Title: Small acidic metabolites in skeletal muscle of untrained obese adults (Homo sapiens), negative-mode LC-MS

Muscle biopsies were taken from obese adults at the first visit of a mild-intensity exercise training study, before any training began. Extracts were profiled by reversed-phase liquid chromatography–mass spectrometry in negative ion mode, which favours organic acids, fatty acids and nucleotides.

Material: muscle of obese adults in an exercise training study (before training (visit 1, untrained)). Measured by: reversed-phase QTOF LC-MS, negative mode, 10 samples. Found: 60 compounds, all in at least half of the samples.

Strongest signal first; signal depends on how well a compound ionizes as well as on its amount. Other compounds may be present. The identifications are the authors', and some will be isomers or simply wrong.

1. Malic acid — seen in 9 of 10
2. Stearic acid
3. Succinic acid
4. Linoleic acid
5. Vaccenic acid
6. Palmitic acid
7. IMP
8. Fumaric acid
9. Inosine
10. Pyroglutamic acid
11. 2-Oxoglutaric acid — seen in 7 of 10
12. Arachidonic acid
13. Pantothenic acid
14. LPE 18:0
15. 4-Hydroxybenzoic acid
16. Citric acid
17. Glutathione disulfide — seen in 9 of 10
18. Glyceric acid
19. alpha-Linolenic acid
20. Pyruvic acid — seen in 9 of 10
21. Palmitoleic acid
22. Carnosine
23. trans-Aconitic acid — seen in 8 of 10
24. Isocitric acid — seen in 9 of 10
25. Myristic acid
26. LPC 16:0
27. Heptadecanoic acid
28. Azelaic acid
29. 2-Hydroxy-3-methylbutyric acid
30. N-Acetylalanine — seen in 9 of 10
31. Docosahexaenoic acid
32. Benzoic acid
33. MG 18:1
34. 2-Hydroxyisobutyric acid — seen in 8 of 10
35. Creatine
36. Uridine — seen in 8 of 10
37. Gluconic acid — seen in 8 of 10
38. Phenylalanine
39. Adipic acid
40. FA 20:1
41. Behenic acid
42. Lauric acid
43. Arachidic acid
44. 3-(4-Hydroxyphenyl)lactic acid — seen in 9 of 10
45. Erucic acid
46. Salicylic acid — seen in 8 of 10
47. Cortisol
48. Suberic acid — seen in 9 of 10
49. Uric acid — seen in 9 of 10
50. Nervonic acid
51. FA 22:4 — seen in 9 of 10
52. 3-Hydroxy-3-methylglutaric acid — seen in 5 of 10
53. Tyrosine — seen in 8 of 10
54. 2-Oxoadipic acid — seen in 5 of 10
55. Tricosanoic acid
56. Lignoceric acid
57. Theophylline — seen in 5 of 10
58. NAD+ — seen in 9 of 10
59. Phytanic acid — seen in 8 of 10
60. Retinoic acid

Citric acid cycle intermediates are prominent, including malic, succinic, fumaric, 2-oxoglutaric and citric acid. IMP, formed by AMP deamination during muscle energy turnover, and its breakdown product inosine rank high, alongside free long-chain fatty acids such as stearic, linoleic and palmitic acid. The negative ion mode captures few amino acids.